**hnmt – Histamine N-methyltransferase, Danio rerio**

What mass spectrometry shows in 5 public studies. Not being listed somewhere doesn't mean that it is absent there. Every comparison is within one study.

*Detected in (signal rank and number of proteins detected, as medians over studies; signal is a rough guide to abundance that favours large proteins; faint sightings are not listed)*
- larval trunk; rank 3200 of 6800 (1 study)
- larva; rank 3100 of 6000 (1 study)
- liver; rank 2900 of 5200 (1 study)
- embryo; rank 3100 of 5700 (2 studies, 1700 to 4500)